acbp-5 Acyl-Coenzyme A Binding Protein in Caenorhabditis elegans

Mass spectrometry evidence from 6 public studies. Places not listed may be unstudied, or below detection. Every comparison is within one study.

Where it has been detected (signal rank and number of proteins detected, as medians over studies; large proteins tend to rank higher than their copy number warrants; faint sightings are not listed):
• whole organism  #2500 of 3700 (2 studies, 2400 to 2600)
• young adult  #3100 of 5200 (2 studies, 3000 to 3100)

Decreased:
• UV-B (60 mJ/cm2, 6 h) vs mock treatment [whole L1 larvae of Caenorhabditis elegans (wild type N2)]: 1.8-fold (n=5)
• daf-2(e1370) vs wild type, both at day 15 of adulthood [whole adult C. elegans worms]: 5.7-fold (n=4)